## Pleurotus ostreatus PLEOSDRAFT_1097392, Glycerol kinase [A0A067NJD2]

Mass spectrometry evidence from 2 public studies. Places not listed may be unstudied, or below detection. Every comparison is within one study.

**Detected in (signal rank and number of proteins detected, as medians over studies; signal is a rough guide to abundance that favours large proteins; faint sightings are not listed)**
  cultured cells: no. 1400 of 3500 (2 studies, 1200 to 1500)

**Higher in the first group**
  Pleurotus ostreatus mycelium grown in submerged culture; xylose only vs glucose only as carbon source: 3.5× (n=2)
  Pleurotus ostreatus mycelium grown in submerged culture; 30% glucose/70% xylose vs glucose only as carbon source: 1.6× (n=2)